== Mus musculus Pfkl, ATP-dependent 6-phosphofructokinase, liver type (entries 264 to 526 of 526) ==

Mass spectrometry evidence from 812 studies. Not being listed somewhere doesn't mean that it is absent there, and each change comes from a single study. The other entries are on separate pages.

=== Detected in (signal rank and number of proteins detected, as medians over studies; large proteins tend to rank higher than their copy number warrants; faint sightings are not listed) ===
colon secretory progenitor cells [no. 720 of 1100 (1 study)]
suprachiasmatic nucleus [no. 840 of 1500 (1 study)]
primary neurons [no. 2100 of 9200 (1 study)]
Purkinje cells [no. 1100 of 2600 (1 study)]
bone marrow [no. 1500 of 4400 (4 studies, 1000 to 2500)]
aortic root [no. 1100 of 2400 (1 study)]
cultured hippocampal neurons [no. 1500 of 4400 (1 study)]
kidney glomerulus [no. 2100 of 8800 (1 study)]
splenic CD4+ T cells [no. 930 of 1700 (1 study)]
cortical neurons [no. 1700 of 5800 (6 studies, 860 to 2400)]
middle cerebral artery [no. 740 of 1100 (1 study)]
kidney tubules [no. 1800 of 6100 (2 studies, 1600 to 2000)]
peritoneal mast cells [no. 1600 of 4700 (1 study)]
splenic red pulp macrophages [no. 1800 of 6400 (1 study)]
muscle [no. 1400 of 3500 (2 studies, 640 to 2100)]
bone marrow-derived macrophages (Mus musculus with Mycobacterium avium) [no. 1100 of 2100 (1 study)]
intestine [no. 2000 of 7600 (3 studies, 1300 to 2100)]
pancreas [no. 2000 of 7400 (2 studies, 1900 to 2100)]
bone marrow neutrophils [no. 1500 of 4000 (3 studies, 950 to 1900)]
cortical cultures (Mus musculus with Human alphaherpesvirus 1) [no. 1500 of 4100 (1 study)]
gastrocnemius muscle [no. 1600 of 4700 (2 studies, 140 to 3100)]
pre-B cells [no. 1300 of 3000 (2 studies, 820 to 1800)]
superior mesenteric artery [no. 1200 of 2400 (1 study)]
blood basophils [no. 1500 of 3700 (1 study)]
abscess interface (Mus musculus with Staphylococcus aureus) [no. 1100 of 2200 (1 study)]
spermatogonia [no. 1900 of 5900 (2 studies, 1200 to 2500)]
granulosa cells [no. 1400 of 3200 (1 study)]
kidney abscess (Mus musculus with Staphylococcus aureus) [no. 1100 of 2100 (1 study)]
cortical cultures [no. 1600 of 4200 (1 study)]
C2C12 myotubes [no. 1500 of 3700 (4 studies, 510 to 2600)]
KP-1 cells [no. 1600 of 3600 (1 study)]
Pfa1 embryonic fibroblasts [no. 1100 of 1900 (1 study)]
kidney medullary cells [no. 1700 of 4200 (1 study)]
prostate [no. 1500 of 3100 (2 studies)]
cerebrospinal fluid [no. 1400 of 2800 (1 study)]
small intestine epithelium [no. 1800 of 4200 (2 studies, 160 to 3400)]
J774A.1 cells [no. 2100 of 5900 (1 study)]
primary myoblasts [no. 2000 of 5000 (2 studies, 1600 to 2400)]
blastocyst [no. 1900 of 4300 (4 studies, 1100 to 2200)]
calvaria [no. 1900 of 4600 (1 study)]
RAW264.7 cells (Mus musculus with Streptococcus suis) [no. 1500 of 2800 (1 study)]
forearm bone [no. 2300 of 6400 (1 study)]
small intestine [no. 2300 of 6000 (2 studies, 2100 to 2500)]
soleus muscle [no. 2100 of 4800 (3 studies, 1300 to 3400)]
peripheral nerve [no. 1700 of 2900 (1 study)]
skin [no. 1600 of 2700 (3 studies, 1500 to 1800)]
GT1-7 cells [no. 1900 of 3700 (1 study)]
hepatoma cells [no. 3000 of 8600 (1 study)]
pelvis [no. 2500 of 6100 (1 study)]
femur [no. 2600 of 6200 (1 study)]
synovial fluid cells [no. 1900 of 3100 (1 study)]
bone marrow inflammatory monocytes [no. 2800 of 6700 (1 study)]
Paneth cells [no. 2300 of 4600 (1 study)]
colon epithelium (Mus musculus with Citrobacter rodentium) [no. 2800 of 6300 (1 study)]
Paneth cells (Mus musculus with Salmonella enterica) [no. 2400 of 4600 (1 study)]
muscle satellite cells [no. 1900 of 2700 (1 study)]
liver-recruited macrophages [no. 2500 of 4600 (1 study)]
primary hepatocytes [no. 2600 of 4900 (2 studies, 2200 to 3100)]
cortical GFP-negative cells [no. 2400 of 3900 (2 studies, 2000 to 2700)]
tendon [no. 2300 of 3600 (1 study)]
mammary xenograft tumor (Homo sapiens with Mus musculus) [no. 4100 of 8100 (1 study)]
round spermatids [no. 3500 of 5200 (1 study)]
spermatocytes [no. 4700 of 7000 (1 study)]

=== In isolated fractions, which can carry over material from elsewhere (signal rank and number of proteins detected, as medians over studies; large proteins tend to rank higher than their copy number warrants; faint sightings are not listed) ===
retina photoreceptor segments, photoreceptor segments [no. 45 of 3000 (1 study)]
retina outer nuclear layer, outer nuclear layer [no. 80 of 3200 (1 study)]
hippocampus, cytosol [no. 140 of 7800 (1 study)]
retina, membranes [no. 94 of 2600 (2 studies, 85 to 100)]
cerebral cortex, cytosol [no. 220 of 8200 (1 study)]
striatum, synaptosomes [no. 280 of 7800 (1 study)]
primary myoblasts, cytoplasm [no. 270 of 3800 (1 study)]
MIN6 cells, extracellular vesicles [no. 140 of 1100 (1 study)]
skeletal muscle, soluble fraction [no. 270 of 3100 (1 study)]
cerebral cortex, synaptosomes [no. 410 of 6400 (2 studies, 400 to 430)]
hippocampus, soluble fraction [no. 200 of 1500 (1 study)]
cortical neuron neurites, neurites [no. 380 of 4500 (1 study)]
TKE2 cells, extracellular vesicles [no. 200 of 1200 (1 study)]
cerebral cortex, synaptoneurosomes [no. 550 of 8600 (1 study)]
hippocampus, synaptosomes [no. 420 of 4900 (4 studies, 380 to 1100)]
intestinal organoids, mitochondria [no. 320 of 2700 (1 study)]
brain, synaptic vesicles [no. 350 of 3100 (1 study)]
4T1 cells, extracellular vesicles [no. 210 of 1100 (1 study)]
MH-S cells, extracellular vesicles [no. 430 of 4300 (1 study)]
hippocampus, FACS-sorted mossy fiber synaptosomes [no. 350 of 2400 (1 study)]
hippocampus, P2 membrane fraction [no. 380 of 2900 (1 study)]
dermal microvascular endothelial cells, extracellular vesicles [no. 420 of 3300 (1 study)]
synaptosomes [no. 410 of 3000 (1 study)]
embryonic stem cells, cytosol [no. 430 of 3300 (1 study)]
embryonic fibroblasts, cytoplasm [no. 330 of 2000 (1 study)]
cortical neurons, axons [no. 250 of 1100 (1 study)]
bone marrow, cytoplasm [no. 650 of 7300 (1 study)]
lung, extracellular vesicles [no. 460 of 3600 (1 study)]
epiblast stem cells, chromatin [no. 490 of 4000 (1 study)]
E0771 LM2 cells, plasma membrane [no. 470 of 3300 (1 study)]
brain, membranes [no. 520 of 3900 (3 studies, 400 to 930)]
embryonic stem cells, nucleus [no. 530 of 4200 (1 study)]
C2C12 cells, cytoplasm [no. 690 of 6900 (1 study)]
cytotoxic T cells, extracellular vesicles [no. 320 of 1500 (1 study)]
brain, synaptoneurosomes [no. 580 of 4300 (1 study)]
hepatic stellate cells, cytosol [no. 510 of 3100 (1 study)]
cortical neuron soma, soma [no. 710 of 5800 (1 study)]
small intestinal epithelial cells, cytosol [no. 670 of 4900 (1 study)]
brain, extracellular vesicles [no. 450 of 2100 (3 studies, 230 to 680)]
heart left ventricle, soluble fraction [no. 640 of 3800 (1 study)]
heart, membranes [no. 750 of 4900 (1 study)]
brown adipose tissue, mitochondria [no. 560 of 2700 (2 studies, 270 to 850)]
bone marrow, membranes [no. 1000 of 8900 (1 study)]
pancreas, soluble fraction [no. 690 of 4000 (1 study)]
striatum synaptosomes, synaptosomes [no. 550 of 2500 (1 study)]
mesothelial cells, cytosol [no. 730 of 4200 (1 study)]
liver, post-nuclear supernatant [no. 730 of 3800 (1 study)]
brown adipocytes, mitochondria [no. 680 of 3200 (1 study)]
pancreatic cancer cells, culture medium [no. 660 of 2800 (1 study)]
brain and spinal cord, myelin [no. 850 of 4400 (1 study)]
GT1-7 cells, mitochondria [no. 750 of 3400 (1 study)]
iKras PDAC cells, OOPS organic phase [no. 670 of 2600 (1 study)]
embryonic stem cells, nuclear extract [no. 680 of 2700 (1 study)]
liver, cytoplasm [no. 1100 of 6600 (1 study)]
brain microvessels, microvascular fragments [no. 1300 of 9100 (1 study)]
8661 pancreatic cancer cells, culture medium [no. 720 of 2600 (1 study)]
frontal cortex, synaptosomes [no. 800 of 3000 (1 study)]
brain, mitochondria [no. 810 of 3100 (1 study)]
brain endothelial cells, extracellular vesicles [no. 1000 of 4900 (1 study)]
T-cell blasts, exosomes [no. 890 of 3500 (1 study)]
bone marrow neutrophils, neutrophil extracellular traps [no. 1000 of 4600 (1 study)]
stem cells, chromatin [no. 1000 of 4300 (1 study)]
embryonic fibroblasts, membranes [no. 940 of 3700 (1 study)]
lung, nuclear extract [no. 1400 of 7400 (1 study)]
T-cell blasts, T-cell immunological synaptosomes [no. 990 of 3300 (1 study)]
pluripotent stem cells, chromatin [no. 1300 of 5600 (1 study)]
early differentiated embryonic stem cells, chromatin [no. 1200 of 4200 (1 study)]
small intestinal epithelial cells, membranes [no. 1400 of 6400 (1 study)]
spinal cord, insoluble fraction [no. 1100 of 3800 (1 study)]
bone marrow neutrophils, neutrophil extracellular traps (Mus musculus with SFTS virus) [no. 1300 of 4200 (1 study)]
embryonic stem cells, chromatin [no. 1900 of 7900 (1 study)]
mesothelial cells, membranes [no. 1600 of 6000 (1 study)]
gonadal white adipocytes, culture medium [no. 1800 of 6900 (1 study)]
kidney, nuclear extract [no. 2200 of 7200 (1 study)]

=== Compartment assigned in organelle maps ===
cytoplasm [liver]

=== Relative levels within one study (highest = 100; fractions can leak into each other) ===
brain 100, liver 41, kidney 39
spleen 100, thymus 82, lung 27, kidney 14
late 2-cell embryo 100, 4-cell embryo 99, 8-cell embryo 94, late 1-cell embryo 89, down to blastocyst 39
cultured microglia 100, BV-2 cells 50, microglia 29
hippocampus 100, cerebral cortex 57, cerebellum 45
brain 100, liver 47, kidney 44
brain 100, gonadal adipose tissue 61, large intestine 55, subcutaneous white adipose tissue 51, down to skeletal muscle 9
fractions of neural stem cells: cytosol 100, whole 51, nucleus 6
hippocampus 100, septum 88, striatum 76, frontal cortex 76, down to cerebellum 39
fractions of 4T1 cells: large extracellular vesicles 100, small extracellular vesicles 58, 2800 g pellet 43, blebbisomes 33, down to motile vesicles 5

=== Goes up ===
Lactobacillus reuteri lysate vs untreated, day 2 of differentiation — 3T3-L1 adipocytes differentiated in culture — 1.6-fold (n=4)
Lactobacillus reuteri lysate vs untreated, day 8 of differentiation — 3T3-L1 adipocytes differentiated in culture — 1.5-fold (n=4)
trametinib plus nintedanib (3 days) vs untreated — secreted proteins in concentrated culture supernatant of mouse 9091 pancreatic cancer cells — 1.5-fold (n=3)
MYCi361 vs untreated, both activated — primary B cells from mouse lymph nodes — 1.6-fold (n=3)
TLR9 ligand added vs none, in wild-type B cells stimulated with anti-IgM and anti-CD40 — splenic CD23+ B cells from mice, purified and stimulated in vitro — 2.1-fold (n=4)
TLR9 ligand added vs none, in Rock1 knockout B cells stimulated with anti-IgM and anti-CD40 — splenic CD23+ B cells from mice, purified and stimulated in vitro — 2.3-fold (n=4)
anti-IgM + anti-CD40 (40 h) vs naive — B cells purified from lymph nodes of adult C57BL/6 mice — 2.2-fold (n=3)
anti-IgM + anti-CD40 + IL-4 (40 h) vs naive — B cells purified from lymph nodes of adult C57BL/6 mice — 2.2-fold (n=3)
anti-IgM + IL-4 (40 h) vs naive — B cells purified from lymph nodes of adult C57BL/6 mice — 1.9-fold (n=3)
mTOR inhibitor (5 days) vs normal E4.5 — single pre-implantation mouse embryos — 3-fold (n=4)
amyloid plaques of APPPS1-21 mice vs regions of non-transgenic littermates — laser-microdissected brain tissue regions of mice — 2.4-fold (n=6)
4 weeks vs 1 week of age — brain of C57BL/6J mice — 2-fold (n=9)
24 h starvation vs untreated — cultured Kras-driven mouse cancer cells (PMXS vector control line) — 1.4-fold (n=3)
Citrobacter rodentium infection (14 days) vs uninfected, in epithelial Dhps-deleted mice — isolated colonic epithelial cells of mice — 2-fold (n=3)
day 3 vs day 0 of reprogramming, wild-type — mouse embryonic fibroblasts and early iPSC colonies during reprogramming with Yamanaka factors — 1.8-fold (n=3)
day 3 vs day 0 of reprogramming, CYLD-deficient — mouse embryonic fibroblasts and early iPSC colonies during reprogramming with Yamanaka factors — 3-fold (n=3)
48 h of epiblast-like cell induction vs untreated — mouse embryonic stem cells (E14TG2a) differentiated towards epiblast-like cells — 1.8-fold (n=4)
72 h of epiblast-like cell induction vs untreated — mouse embryonic stem cells (E14TG2a) differentiated towards epiblast-like cells — 2.5-fold (n=4)
serum/LIF steady state vs 2iL ground state — mouse E14Tg2a embryonic stem cells — 2.1-fold (n=3)
epiblast-like stem cells (72 h) vs 2iL ground state — mouse E14Tg2a embryonic stem cells — 1.6-fold (n=3)
2iL to serum/LIF for 3 days vs 2iL — mouse E14Tg2a embryonic stem cells — 2.2-fold (n=3)
2iL to serum/LIF for 7 days vs 2iL — mouse E14Tg2a embryonic stem cells — 2.6-fold (n=3); this study has 2 more such comparisons
hypoxia (2% O2, 48 h) vs normoxia (20% O2) — mouse E14 embryonic stem cells cultured without feeders — 2.9-fold (n=2)
hypoxia (2% O2, 7 days) vs normoxia (20% O2) — mouse E14 embryonic stem cells cultured without feeders — 3.2-fold (n=2)
heterozygous Chchd10 mutant knock-in vs wild type — heart tissue of mice — 1.4-fold (n=4)
day 4 neutrophils vs day 0 progenitors, control cells — neutrophils differentiated from mouse Hoxb8 cells for 4 days vs mouse Hoxb8 cell-derived progenitors, before differentiation — 2.2-fold (n=3)
postnatal day 1 vs embryonic day 15.5, wild type — whole lenses of postnatal day 1 C57BL/6J mice vs whole lenses of embryonic day 15.5 C57BL/6J mice — 1.5-fold (n=3)
Apc/Smad4 intestinal cancer cachexia vs wild-type littermates, males — liver of C57BL/6N-background mice — 1.3-fold (n=2)
hepatocyte-specific Atg7 knockout vs control — cytoplasmic fraction of livers from 3-month-old C57BL/6 mice — 1.9-fold
hepatocyte Atg7 knockout with p62 S351A vs control — cytoplasmic fraction of livers from 3-month-old C57BL/6 mice — 1.7-fold
450 mOsm/l medium vs 350 mOsm/l control, both at 37 °C — quiescent primary lung fibroblasts from mice, grown to confluence in culture — 1.3-fold (n=2)
Neisseria OMVs (50 µg/mL, 24 h) vs PBS — mouse macrophages in culture — 1.8-fold (n=3)
APP NL-G-F knock-in vs wild type, 6 months old — CD11b-positive microglia isolated from cerebrum of mice — 1.6-fold (n=3)
APP NL-G-F knock-in vs wild type, 12 months old — CD11b-positive microglia isolated from cerebrum of mice — 1.8-fold (n=3)
monocytic MDSC vs TAM — purified monocytic myeloid-derived suppressor cells differentiated ex vivo from bone marrow of C57BL/6 mice vs ex vivo differentiated bone marrow-derived myeloid cells of C57BL/6 mice cultured in B16F0-MCSF conditioned medium — 2.1-fold (n=3)
Erk1 R84H vs wild-type Erk1, day 3 — NIH3T3 mouse fibroblast stable clones expressing human Erk1 — 1.7-fold (n=3)
anoxia vs normoxia, both in soft collagen matrix — NIH 3T3 mouse fibroblasts embedded in 3D collagen type I matrices — 1.8-fold (n=3)
anoxia vs normoxia, both in stiff collagen matrix — NIH 3T3 mouse fibroblasts embedded in 3D collagen type I matrices — 1.6-fold (n=3)
increased flexion loading (Ca3-6) vs normal loading (Ca6-9), in Sdc4 knockout mice — nucleus pulposus tissue from caudal intervertebral discs of mice — 1.6-fold (n=3)
postnatal day 15 vs day 10 — oocytes isolated from mouse ovaries — 1.8-fold (n=6)
DMXAA (4 h) vs DMSO — serum-free conditioned medium of mouse RAW264.7 macrophage cells — 3.3-fold (n=3)
round spermatids vs late diplotene spermatocytes — sorted male germ cells from mouse testis — 2.6-fold (n=3)
imiquimod with vehicle gel vs vehicle gel only — back skin of adult mice — 1.5-fold (n=6)
cold (5 °C) vs thermoneutral (30 °C), 3 weeks — subcutaneous white adipose tissue of male C57BL/6J mice — 3.5-fold (n=5)
NHWD870 (4 mg/kg, 3 weeks) vs untreated — testis of six-week-old male C57 mice — 1.7-fold (n=3)
5% protein vs 20% protein diet, both high-carbohydrate, wild type — white adipose tissue of mice — 3.4-fold (n=4)

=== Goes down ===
low-quality vs standard-quality feeder layer, medium at 16 h — conditioned medium of lethally irradiated mouse 3T3-J2 fibroblast feeder cells — 5.6-fold (n=3)
blastocyst vs full-grown oocyte — blastocysts from C57BL/6J female x PWK/PhJ male mice, cultured in vitro from 8-cell embryos vs full-grown oocytes of C57BL/6J female mice — 6.6-fold (n=2)
FOXO inhibitor vs none, both under mTOR inhibitor for 5 days — single pre-implantation mouse embryos — 1.5-fold (n=4)
CPT1 inhibitor vs none, both under mTOR inhibitor for 5 days — single pre-implantation mouse embryos — 1.6-fold (n=4)
12 weeks high-fat diet vs chow diet, in wild type — brown adipose tissue of mice — 1.5-fold (n=4)
Zbed6 knockout vs wild type — C2C12 mouse myoblast cells — 1.9-fold
CD3/CD28 activation for 24 h vs non-stimulated, empty vector — primary CD4+ T cells from mice transduced with an empty vector — 1.5-fold (n=4)
NAE1 knockout vs wild type — activated CD8+ T cells from mice — 1.8-fold (n=4)
neonatal vs normal-hearing adult — cochleae of male BALB/c mice vs cochleae of adult male BALB/c mice — 3.4-fold (n=3)
wild-type C. rodentium-attached cells (6 dpi) vs uninfected — EpCAM+ colonic epithelial cells sorted from distal colon of C57BL/6 mice — 2.8-fold (n=3)
CRM12 C. rodentium-attached cells (6 dpi) vs uninfected — EpCAM+ colonic epithelial cells sorted from distal colon of C57BL/6 mice — 2.7-fold (n=3)
oxaliplatin (50 uM, 48 h) vs vehicle — cultured dorsal root ganglion explants of adult wild-type mice — 1.5-fold (n=4)
2i + LIF medium vs serum + LIF medium — 46C mouse embryonic stem cells — 1.7-fold (n=2)
8 weeks high-fat diet vs 8 weeks regular chow — epididymal visceral white adipose tissue of mice — 2.2-fold (n=5)
4 weeks high-fat diet then 4 weeks chow vs 8 weeks regular chow — epididymal visceral white adipose tissue of mice — 2.5-fold (n=5)
LPS (6 h) vs untreated — immortalized mouse macrophages (wild type) — 1.7-fold (n=3)
LPS (24 h) vs untreated, in MARCKS knockout cells — immortalized mouse macrophages with CRISPR MARCKS knockout — 1.7-fold (n=3)
wild-type Citrobacter rodentium infection vs uninfected — intestinal epithelial cells isolated from the colon of mice — 1.5-fold (n=2)
4 weeks vs 1 week of age — liver of C57BL/6J mice — 1.6-fold (n=10)
p62 T352A knock-in vs p62 wild type, both with hepatocyte Atg7 knockout — cytoplasmic fraction of livers from 3-month-old C57BL/6 mice — 1.7-fold
32 °C vs 37 °C, both in 350 mOsm/l medium — quiescent primary lung fibroblasts from mice, grown to confluence in culture — 1.4-fold (n=2)
day 21 vs day 7 of osteogenic differentiation — matrix vesicles isolated from extracellular matrix of MC3T3-E1 mouse osteoblast cultures — 2-fold (n=3)
Tmed6 knockdown vs control — mouse MIN6 pancreatic beta-cells — 1.6-fold (n=4)
8F mini-oocytes (day 21) vs in vivo fully grown oocytes — oocyte-like cells (mini-oocytes) induced in culture from mouse embryonic stem cells vs fully grown oocytes collected from ovaries of mice — 1.6-fold (n=3)
E15.5 vs E14 — neocortex lysate of CD-1 mice — 1.6-fold (n=3)
cycloheximide vs control — mouse NIH/3T3 fibroblasts — 1.7-fold (n=4)
ERK inhibitor (24 h) vs DMSO — primary myoblasts isolated from mouse gastrocnemius muscle and expanded in culture — 2.4-fold (n=3)
rd10 retinal degeneration vs wild type — retinas of young adult C57BL/6J mice raised in the dark until P28 then in cyclic light — 1.7-fold (n=6)

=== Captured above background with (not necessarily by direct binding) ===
TurboID-expressing cells vs untransduced cells, both with biotin and PBS — streptavidin pull-downs of biotinylated proteins from BV-2 mouse microglia expressing TurboID alone vs streptavidin pull-downs of biotinylated proteins from untransduced BV-2 mouse microglia — 4-fold (n=3)
HDAC6 pull-down in wild-type vs HDAC6 knockout cells, both infected with influenza A virus — anti-HDAC6 pull-downs from mouse fibroblast cells — 6.1-fold (n=3)
TMEM192-3xHA anti-HA LysoIP vs untagged background, cells expressing human APOE3 — anti-HA lysosome immunoprecipitates from mouse Neuro-2a neuroblastoma cells — 12-fold (n=3)
Biotin-pd7SK pull-down vs scrambled Biotin-scr control — streptavidin pull-downs with biotinylated RNA oligonucleotides from lysate of mouse NSC-34 cells — quantified only in 7SK pull-down (n=3)
anti-DDX41 pull-down from wild-type vs IgG control pull-down — anti-DDX41 or IgG immunoprecipitates from mouse retina — 2-fold (n=4)

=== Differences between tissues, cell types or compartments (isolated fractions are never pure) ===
MoVes vs small EVs — extracellular vesicles from mouse 4T1 breast cancer cells — 10-fold lower (n=3)
MoVes vs large EVs — extracellular vesicles from mouse 4T1 breast cancer cells — 23-fold lower (n=3)
brain capillary fraction vs whole brain lysate — Mus musculus — 3.7-fold lower (n=4)
isolated brain endothelial cells vs full brain tissue — Mus musculus — 1.8-fold lower (n=4)
cerebellum vs frontal cortex — Mus musculus — 2-fold lower (n=8)
kidney vs brain — Mus musculus — 2.6-fold lower (n=2)
kidney vs brain — Mus musculus — 2.3-fold lower (n=2)
abscess vs cortex, 4 days post infection — Mus musculus — quantified only in Abscess 4 dpi (n=3)
Lgr5-high cells vs Lgr5-low cells — Mus musculus — 1.7-fold lower (n=12)
liver vs brain — Mus musculus — 2.4-fold lower (n=2)
liver vs brain — Mus musculus — 2.1-fold lower (n=2)
lung vs kidney — Mus musculus — 1.7-fold higher (n=3)
nucleus vs whole cell input — mouse neural stem cells — 8.6-fold lower (n=4)
nucleus vs cytosol — mouse neural stem cells — 17-fold lower (n=4)
outer nuclear layer vs photoreceptor segments, in control mice — Mus musculus — 1.9-fold lower (n=6)
epithelial cell-enriched fraction vs whole jejunum tissue — Mus musculus — 1.9-fold higher (n=9)
TIS vs parental cell lysate — Mus musculus T-cell blasts — 1.5-fold lower (n=3)
exosomes vs parental cell lysate — Mus musculus T-cell blasts — 11-fold lower (n=3)
TIS vs parental cell lysate — Mus musculus T-cell blasts — 3.8-fold lower (n=3)

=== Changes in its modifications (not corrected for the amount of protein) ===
S775 phosphorylation (P12382): insulin (100 nM, 10 min) vs no insulin, in antimycin A-treated cells — mouse 3T3-L1 adipocytes differentiated in culture — 1.7-fold higher (n=4)
S775 phosphorylation (P12382): chronic insulin vs untreated, both insulin-stimulated — mouse 3T3-L1 adipocytes differentiated in culture — 2.1-fold lower (n=4)
S775 phosphorylation (P12382): antimycin A vs untreated, both insulin-stimulated — mouse 3T3-L1 adipocytes differentiated in culture — 1.5-fold higher (n=4)
S775 phosphorylation (P12382): TNF vs untreated, both unstimulated — mouse 3T3-L1 adipocytes differentiated in culture — 2.1-fold lower (n=4)
S775 phosphorylation (P12382): 4OHT induction of cRAF-ErT2 (2 h) vs non-induced, both with DMSO — Erk1-knockout, Erk2-null mouse embryonic stem cells expressing analogue-sensitive Erk2 Q103A and inducible cRAF-ErT2 — 2.6-fold higher (n=3)
S775 phosphorylation (P12382): ErbB2 knock-in with ERRα knockout vs wild type — hearts of 15-week-old male FVB mice — 2.7-fold higher (n=5)
S775 phosphorylation (P12382): enalapril and metoprolol vs saline, in sham-operated mice — left ventricle tissue of adult mice — 2.4-fold lower (n=6)
S775 phosphorylation (P12382): high KCl (56 mM, 5 min) vs low KCl (5.6 mM, 5 min) — cultured hippocampal neurons from mouse embryos (DIV21) — 1.6-fold higher (n=4)
S775 phosphorylation (P12382): 450 mOsm/l medium vs 350 mOsm/l control, both at 37 °C — quiescent primary lung fibroblasts from mice, grown to confluence in culture — 1.4-fold higher (n=2)
S775 phosphorylation (P12382): 32 °C vs 37 °C, both in 350 mOsm/l medium — quiescent primary lung fibroblasts from mice, grown to confluence in culture — 3.5-fold lower (n=2)
S775 phosphorylation (P12382): day 3 vs day 1 after plating, Erk1 R84H — mouse NIH3T3 cell clones stably expressing human Erk1 — 2.5-fold higher (n=3)
S775 phosphorylation (P12382): Fgfr2 lacking exon 18 overexpression vs GFP — mouse NMuMG mammary epithelial cells stably expressing the indicated construct — 2.4-fold higher (n=4)
S775 phosphorylation (P12382): Fgfr2 lacking exon 18 vs full-length Fgfr2 — mouse NMuMG mammary epithelial cells stably expressing the indicated construct — 1.6-fold higher (n=4)
S775 phosphorylation (P12382): Fgfr2 lacking exon 18 fused to Bicc1 vs full-length Fgfr2 fused to Bicc1 — mouse NMuMG mammary epithelial cells stably expressing the indicated construct — 2.1-fold higher (n=3)
S775 phosphorylation (P12382): norepinephrine (30 min) vs untreated — isolated pancreatic islets of mice — 1.5-fold lower (n=3)
T304 phosphorylation (P12382): 32 °C vs 37 °C, both in 350 mOsm/l medium — quiescent primary lung fibroblasts from mice, grown to confluence in culture — 1.7-fold lower (n=2)
T773 phosphorylation (P12382): norepinephrine (30 min) vs untreated — isolated pancreatic islets of mice — 1.6-fold lower (n=3)